SCLY (Selenocysteine lyase), Chlorocebus sabaeus [A0A0D9R197]

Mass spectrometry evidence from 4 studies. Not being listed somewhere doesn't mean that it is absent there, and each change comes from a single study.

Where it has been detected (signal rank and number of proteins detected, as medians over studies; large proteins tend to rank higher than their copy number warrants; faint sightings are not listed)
  Vero E6 cells	rank 2800 of 5100 (2 studies, 2500 to 3100)
  Vero E6 cells (Chlorocebus sabaeus with Severe acute respiratory syndrome coronavirus 2)	rank 2900 of 4400 (3 studies, 2500 to 2900)
  COS-7 cells	rank 4300 of 7900 (1 study)